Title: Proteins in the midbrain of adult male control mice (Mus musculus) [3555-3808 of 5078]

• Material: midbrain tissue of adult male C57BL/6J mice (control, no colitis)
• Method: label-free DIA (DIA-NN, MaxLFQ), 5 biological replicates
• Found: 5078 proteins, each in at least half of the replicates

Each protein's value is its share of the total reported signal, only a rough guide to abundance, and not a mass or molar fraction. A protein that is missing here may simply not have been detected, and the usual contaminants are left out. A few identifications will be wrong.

• Nomo1 – BOS complex subunit NOMO1: 15 ppm
• Gpalpp1 – GPALPP motifs-containing protein 1: 15 ppm
• Mrpl19 – Large ribosomal subunit protein bL19m: 15 ppm
• Usp12 – Ubiquitin carboxyl-terminal hydrolase 12: 15 ppm
• Taok2 – Serine/threonine-protein kinase TAO2: 15 ppm
• Supt6h – Transcription elongation factor SPT6: 15 ppm
• Dcaf6 – DDB1- and CUL4-associated factor 6: 15 ppm
• Phkg2 – Phosphorylase b kinase gamma catalytic chain, liver/testis isoform: 15 ppm
• Ubap2 – Ubiquitin-associated protein 2: 15 ppm
• Ccm2 – Cerebral cavernous malformations protein 2 homolog: 15 ppm
• Git2 – ARF GTPase-activating protein GIT2: 15 ppm
• Inpp5e – Phosphatidylinositol polyphosphate 5-phosphatase type IV: 15 ppm
• Acsl4 – Long-chain-fatty-acid--CoA ligase 4: 15 ppm
• Cpsf2 – Cleavage and polyadenylation specificity factor subunit 2: 15 ppm
• Gabbr1 – Gamma-aminobutyric acid type B receptor subunit 1: 15 ppm
• Tbc1d10a – TBC1 domain family member 10A: 15 ppm
• Pnkp – Bifunctional polynucleotide phosphatase/kinase: 15 ppm
• Dcaf11 – DDB1- and CUL4-associated factor 11: 15 ppm
• Dstyk – Dual serine/threonine and tyrosine protein kinase: 15 ppm
• Frmd8 – FERM domain-containing protein 8: 15 ppm
• Ptbp1 – Polypyrimidine tract-binding protein 1: 15 ppm
• Ccdc47 – PAT complex subunit CCDC47: 15 ppm
• Mta1 – Metastasis-associated protein MTA1: 15 ppm
• Oxsm – 3-oxoacyl-[acyl-carrier-protein] synthase, mitochondrial: 15 ppm
• Prpf4 – U4/U6 small nuclear ribonucleoprotein Prp4: 15 ppm
• Pgs1 – CDP-diacylglycerol--glycerol-3-phosphate 3-phosphatidyltransferase, mitochondrial: 15 ppm
• Ptpn3 – Tyrosine-protein phosphatase non-receptor type 3: 15 ppm
• Ube2g1 – Ubiquitin-conjugating enzyme E2 G1: 15 ppm
• Msi2 – RNA-binding protein Musashi homolog 2: 15 ppm
• Itch – E3 ubiquitin-protein ligase Itchy: 15 ppm
• Rimoc1 – RAB7A-interacting MON1-CCZ1 complex subunit 1: 15 ppm
• Anapc2 – Anaphase-promoting complex subunit 2: 15 ppm
• Cisd2 – CDGSH iron-sulfur domain-containing protein 2: 15 ppm
• Stim2 – Stromal interaction molecule 2: 15 ppm
• Igkc – Immunoglobulin kappa constant: 15 ppm, seen in 4 of 5
• Tmcc2 – Transmembrane and coiled-coil domains protein 2: 15 ppm
• Lpcat1 – Lysophosphatidylcholine acyltransferase 1: 15 ppm
• Rps6kc1 – Ribosomal protein S6 kinase delta-1: 15 ppm
• Sphk2 – Sphingosine kinase 2: 15 ppm
• Usp13 – Ubiquitin carboxyl-terminal hydrolase 13: 15 ppm
• Fam50a – Protein FAM50A: 14 ppm
• Wwp1 – NEDD4-like E3 ubiquitin-protein ligase WWP1: 14 ppm
• Shoc2 – Leucine-rich repeat protein SHOC-2: 14 ppm
• Stn1 – CST complex subunit STN1: 14 ppm
• Lpcat4 – Lysophospholipid acyltransferase LPCAT4: 14 ppm
• Ccdc25 – Coiled-coil domain-containing protein 25: 14 ppm
• Fbxo31 – F-box only protein 31: 14 ppm
• Dcp1a – mRNA-decapping enzyme 1A: 14 ppm
• Fam171a2 – Protein FAM171A2: 14 ppm
• Ubap1 – Ubiquitin-associated protein 1: 14 ppm
• Fhip1b – FHF complex subunit HOOK-interacting protein 1B: 14 ppm
• Slc25a1 – Tricarboxylate transport protein, mitochondrial: 14 ppm, seen in 3 of 5
• Ssr4 – Translocon-associated protein subunit delta: 14 ppm
• Ttc39b – Tetratricopeptide repeat protein 39B: 14 ppm
• Scrib – Protein scribble homolog: 14 ppm
• Spg11 – Spatacsin: 14 ppm
• Cp – Ceruloplasmin: 14 ppm
• Thg1l – Probable tRNA(His) guanylyltransferase: 14 ppm
• Tmed4 – Transmembrane emp24 domain-containing protein 4: 14 ppm
• Rpap1 – RNA polymerase II-associated protein 1: 14 ppm
• Pgam5 – Serine/threonine-protein phosphatase PGAM5, mitochondrial: 14 ppm
• Klhl11 – Kelch-like protein 11: 14 ppm
• Nexn – Nexilin: 14 ppm
• Rapgef4 – Rap guanine nucleotide exchange factor 4: 14 ppm
• Fmr1 – Fragile X messenger ribonucleoprotein 1: 14 ppm
• Gch1 – GTP cyclohydrolase 1: 14 ppm
• Klhl22 – Kelch-like protein 22: 14 ppm
• Tamm41 – Phosphatidate cytidylyltransferase, mitochondrial: 14 ppm, seen in 4 of 5
• Fig4 – Polyphosphoinositide phosphatase: 14 ppm
• Phactr3 – Phosphatase and actin regulator 3: 14 ppm
• Xpo6 – Exportin-6: 14 ppm
• Ptgs1 – Prostaglandin G/H synthase 1: 14 ppm
• Nasp – Nuclear autoantigenic sperm protein: 14 ppm
• Nop2 – Probable 28S rRNA (cytosine-C(5))-methyltransferase: 14 ppm
• Rictor – Rapamycin-insensitive companion of mTOR: 14 ppm
• Minpp1 – Multiple inositol polyphosphate phosphatase 1: 14 ppm
• Dkc1 – H/ACA ribonucleoprotein complex subunit DKC1: 14 ppm
• Dcaf5 – DDB1- and CUL4-associated factor 5: 14 ppm
• Ndn – Necdin: 14 ppm
• Ferry3 – FERRY endosomal RAB5 effector complex subunit 3: 14 ppm
• Pgam2 – Phosphoglycerate mutase 2: 14 ppm
• Pcmtd2 – Protein-L-isoaspartate O-methyltransferase domain-containing protein 2: 14 ppm
• Nkiras1 – NF-kappa-B inhibitor-interacting Ras-like protein 1: 14 ppm
• Tjp2 – Tight junction protein 2: 14 ppm
• Birc2 – Baculoviral IAP repeat-containing protein 2: 14 ppm
• Casp6 – Caspase-6: 14 ppm, seen in 4 of 5
• Plekhm2 – Pleckstrin homology domain-containing family M member 2: 14 ppm
• Gstm6 – Glutathione S-transferase Mu 6: 14 ppm
• Fam185a – Protein FAM185A: 14 ppm
• Nup37 – Nucleoporin Nup37: 14 ppm
• Nup85 – Nuclear pore complex protein Nup85: 14 ppm
• Pih1d1 – PIH1 domain-containing protein 1: 14 ppm
• Eogt – EGF domain-specific O-linked N-acetylglucosamine transferase: 14 ppm
• Ttc19 – Tetratricopeptide repeat protein 19, mitochondrial: 14 ppm
• Aars2 – Alanine--tRNA ligase, mitochondrial: 14 ppm
• Pus7 – Pseudouridylate synthase 7 homolog: 14 ppm, seen in 3 of 5
• Ptpmt1 – Phosphatidylglycerophosphatase and protein-tyrosine phosphatase 1: 14 ppm
• Kctd9 – BTB/POZ domain-containing protein KCTD9: 14 ppm
• Bbs1 – BBSome complex member BBS1: 14 ppm
• Txnrd2 – Thioredoxin reductase 2, mitochondrial: 14 ppm
• Lonrf2 – LON peptidase N-terminal domain and ring finger 2: 14 ppm
• Itgb1 – Integrin beta-1: 14 ppm
• Nudt21 – Cleavage and polyadenylation specificity factor subunit 5: 14 ppm
• Ireb2 – Iron-responsive element-binding protein 2: 14 ppm
• Nup107 – Nuclear pore complex protein Nup107: 14 ppm
• Mapk8ip2 – C-Jun-amino-terminal kinase-interacting protein 2: 14 ppm
• Dut – Deoxyuridine 5'-triphosphate nucleotidohydrolase: 14 ppm
• Nelfb – Negative elongation factor B: 14 ppm
• Cog8 – Conserved oligomeric Golgi complex subunit 8: 14 ppm
• Msrb2 – Methionine-R-sulfoxide reductase B2, mitochondrial: 14 ppm
• Chd3 – Chromodomain helicase DNA-binding protein 3: 14 ppm
• Ttpa – Alpha-tocopherol transfer protein: 14 ppm
• Sord – Sorbitol dehydrogenase: 14 ppm
• Entpd2 – Ectonucleoside triphosphate diphosphohydrolase 2: 14 ppm
• Smurf1 – E3 ubiquitin-protein ligase SMURF1: 14 ppm
• Stx12 – Syntaxin-12: 14 ppm
• Osbpl7 – Oxysterol-binding protein: 14 ppm
• Tbc1d24 – TBC1 domain family member 24: 14 ppm
• Specc1l – Cytospin-A: 14 ppm
• Ppp1r2 – Protein phosphatase inhibitor 2: 14 ppm
• Vti1b – Vesicle transport through interaction with t-SNAREs homolog 1B: 14 ppm
• Fundc2 – FUN14 domain-containing protein 2: 14 ppm
• Ctr9 – RNA polymerase-associated protein CTR9 homolog: 14 ppm
• Xrcc1 – DNA repair protein XRCC1: 14 ppm
• Fbxo4 – F-box only protein 4: 14 ppm
• Nup214 – Nuclear pore complex protein Nup214: 14 ppm
• Selenot – Thioredoxin reductase-like selenoprotein T: 14 ppm
• Pcyox1 – Prenylcysteine oxidase 1: 13 ppm
• Emc8 – ER membrane protein complex subunit 8: 13 ppm
• Pelo – Protein pelota homolog: 13 ppm
• Denr – Density-regulated protein: 13 ppm
• Gtpbp6 – Putative GTP-binding protein 6: 13 ppm
• Dazap1 – DAZ-associated protein 1: 13 ppm
• Mapk8ip1 – C-Jun-amino-terminal kinase-interacting protein 1: 13 ppm
• Slc9a6 – Sodium/hydrogen exchanger 6: 13 ppm
• Fbxo41 – F-box only protein 41: 13 ppm
• Usp25 – Ubiquitin carboxyl-terminal hydrolase 25: 13 ppm
• Crabp1 – Cellular retinoic acid-binding protein 1: 13 ppm
• Pacsin3 – Protein kinase C and casein kinase II substrate protein 3: 13 ppm
• Cdkn2aip – CDKN2A-interacting protein: 13 ppm
• Reln – Reelin: 13 ppm
• Tdrkh – Tudor and KH domain-containing protein: 13 ppm
• Grm1 – Metabotropic glutamate receptor 1: 13 ppm
• Itm2b – Integral membrane protein 2B: 13 ppm
• Ankrd40 – Ankyrin repeat domain-containing protein 40: 13 ppm
• Tra2b – Transformer-2 protein homolog beta: 13 ppm
• Vps13d – Vacuolar protein sorting 13D: 13 ppm
• Fgb – Fibrinogen beta chain: 13 ppm
• Traf3 – TNF receptor-associated factor 3: 13 ppm
• Phospho2 – Pyridoxal phosphate phosphatase PHOSPHO2: 13 ppm
• Cdc5l – Cell division cycle 5-like protein: 13 ppm
• Mrpl15 – Large ribosomal subunit protein uL15m: 13 ppm
• Sh2d3c – SH2 domain-containing protein 3C: 13 ppm
• Fnip1 – Folliculin-interacting protein 1: 13 ppm
• Thsd7a – Thrombospondin type-1 domain-containing protein 7A: 13 ppm
• Keap1 – Kelch-like ECH-associated protein 1: 13 ppm
• Pde1c – Dual specificity calcium/calmodulin-dependent 3',5'-cyclic nucleotide phosphodiesterase 1C: 13 ppm
• Rtf2 – Replication termination factor 2: 13 ppm
• Galnt16 – Polypeptide N-acetylgalactosaminyltransferase 16: 13 ppm
• Wdr70 – WD repeat-containing protein 70: 13 ppm, seen in 3 of 5
• Trim9 – E3 ubiquitin-protein ligase TRIM9: 13 ppm
• Grk6 – G protein-coupled receptor kinase 6: 13 ppm
• Hspa13 – Heat shock 70 kDa protein 13: 13 ppm
• Erap1 – Endoplasmic reticulum aminopeptidase 1: 13 ppm
• Guk1 – Guanylate kinase: 13 ppm
• Wdfy2 – WD repeat and FYVE domain-containing protein 2: 13 ppm
• Tesc – Calcineurin B homologous protein 3: 13 ppm, seen in 4 of 5
• Rhot1 – Mitochondrial Rho GTPase 1: 13 ppm
• Hapln4 – Hyaluronan and proteoglycan link protein 4: 13 ppm
• Slc8a2 – Sodium/calcium exchanger 2: 13 ppm, seen in 4 of 5
• Ddx47 – Probable ATP-dependent RNA helicase DDX47: 13 ppm
• Clip3 – CAP-Gly domain-containing linker protein 3: 13 ppm
• Mtss1 – Protein MTSS 1: 13 ppm
• Stx18 – Syntaxin-18: 13 ppm
• Adgrl3 – Adhesion G protein-coupled receptor L3: 13 ppm
• Mrpl40 – Large ribosomal subunit protein mL40: 13 ppm
• Slc5a7 – High affinity choline transporter 1: 13 ppm
• Kin – DNA/RNA-binding protein KIN17: 13 ppm
• Ppfia4 – Liprin-alpha 4: 13 ppm
• Trmt1l – tRNA (guanine(27)-N(2))-dimethyltransferase: 13 ppm
• Champ1 – Chromosome alignment-maintaining phosphoprotein 1: 13 ppm
• Nucb2 – Nucleobindin-2: 13 ppm
• Etfdh – Electron transfer flavoprotein-ubiquinone oxidoreductase, mitochondrial: 13 ppm
• Nacc2 – Nucleus accumbens-associated protein 2: 13 ppm
• Zhx3 – Zinc fingers and homeoboxes protein 3: 13 ppm
• Ddr1 – Epithelial discoidin domain-containing receptor 1: 13 ppm
• Snrpb2 – U2 small nuclear ribonucleoprotein B'': 13 ppm
• Stt3b – Dolichyl-diphosphooligosaccharide--protein glycosyltransferase subunit STT3B: 13 ppm
• Aup1 – Lipid droplet-regulating VLDL assembly factor AUP1: 13 ppm
• Polr3a – DNA-directed RNA polymerase subunit: 13 ppm
• Galm – Galactose mutarotase: 13 ppm
• Ppm1l – Protein phosphatase 1L: 13 ppm
• Rint1 – RAD50-interacting protein 1: 13 ppm
• Tulp3 – Tubby-related protein 3: 13 ppm
• C1qtnf5 – Complement C1q tumor necrosis factor-related protein 5: 13 ppm
• Tmcc1 – Transmembrane and coiled-coil domains protein 1: 13 ppm
• Adarb1 – Double-stranded RNA-specific editase 1: 13 ppm
• C1qtnf4 – Complement C1q tumor necrosis factor-related protein 4: 13 ppm
• Klhdc9 – Kelch domain-containing protein 9: 13 ppm
• Nrip2 – Nuclear receptor-interacting protein 2: 13 ppm
• Mapk14 – Mitogen-activated protein kinase 14: 13 ppm
• Ankle2 – Ankyrin repeat and LEM domain-containing protein 2: 13 ppm
• Cyp2d22 – Cytochrome P450 CYP2D22: 13 ppm
• Sfxn5 – Sideroflexin-5: 13 ppm
• Patj – InaD-like protein: 13 ppm
• Slc9a7 – Sodium/hydrogen exchanger 7: 13 ppm
• Ulk1 – Serine/threonine-protein kinase ULK1: 13 ppm
• Ada – Adenosine deaminase: 13 ppm
• Lrrfip1 – Leucine-rich repeat flightless-interacting protein 1: 13 ppm
• Rasip1 – Ras-interacting protein 1: 13 ppm
• Ercc4 – DNA repair endonuclease XPF: 13 ppm
• Krit1 – Krev interaction trapped protein 1: 13 ppm
• Ip6k1 – Inositol hexakisphosphate kinase 1: 13 ppm
• Gtf2e1 – General transcription factor IIE subunit 1: 13 ppm
• Gabpa – GA-binding protein alpha chain: 13 ppm
• Emc3 – ER membrane protein complex subunit 3: 13 ppm
• Serpina1a/Serpina1c – Alpha-1-antitrypsin 1-1: 13 ppm
• Hsbp1 – Heat shock factor-binding protein 1: 13 ppm
• Ttc3 – E3 ubiquitin-protein ligase TTC3: 13 ppm
• Vasp – Vasodilator-stimulated phosphoprotein: 13 ppm
• Mapk4 – Mitogen-activated protein kinase 4: 13 ppm
• Chka – Choline kinase alpha: 13 ppm
• Fads6 – Fatty acid desaturase 6: 13 ppm
• Rpl11 – Large ribosomal subunit protein uL5: 13 ppm
• Cntn4 – Contactin-4: 13 ppm
• Nrf1 – Nuclear respiratory factor 1: 13 ppm
• Cttnbp2nl – CTTNBP2 N-terminal-like protein: 13 ppm
• Lig3 – DNA ligase 3: 13 ppm
• Aida – Axin interactor, dorsalization-associated protein: 13 ppm, seen in 4 of 5
• Myo1b – Unconventional myosin-Ib: 12 ppm
• Stx8 – Syntaxin-8: 12 ppm
• Zc3h4 – Zinc finger CCCH domain-containing protein 4: 12 ppm
• Psd2 – PH and SEC7 domain-containing protein 2: 12 ppm
• Mrpl38 – Large ribosomal subunit protein mL38: 12 ppm
• Pnpla6 – Patatin-like phospholipase domain-containing protein 6: 12 ppm
• Arhgef4 – Rho guanine nucleotide exchange factor 4: 12 ppm
• Scamp1 – Secretory carrier-associated membrane protein 1: 12 ppm
• Fastkd2 – FAST kinase domain-containing protein 2, mitochondrial: 12 ppm
• Fyco1 – FYVE and coiled-coil domain-containing protein 1: 12 ppm
• Eef1akmt1 – EEF1A lysine methyltransferase 1: 12 ppm
• Mast3 – Microtubule-associated serine/threonine-protein kinase 3: 12 ppm
• Tex2 – Testis-expressed protein 2: 12 ppm
• Ccdc92b – Coiled-coil domain-containing 92B: 12 ppm
• Sfn – 14-3-3 protein sigma: 12 ppm, seen in 4 of 5
• Atp5pd – ATP synthase peripheral stalk subunit d, mitochondrial: 12 ppm
• Borcs7 – BLOC-1-related complex subunit 7: 12 ppm
• Gria4 – Glutamate receptor 4: 12 ppm
• Dennd4c – DENN domain-containing protein 4C: 12 ppm
• Pum2 – Pumilio homolog 2: 12 ppm
• Lyst – Lysosomal-trafficking regulator: 12 ppm
• Cnot9 – CCR4-NOT transcription complex subunit 9: 12 ppm
• Phactr4 – Phosphatase and actin regulator 4: 12 ppm
• Adhfe1 – Hydroxyacid-oxoacid transhydrogenase, mitochondrial: 12 ppm
• Atad1 – Outer mitochondrial transmembrane helix translocase: 12 ppm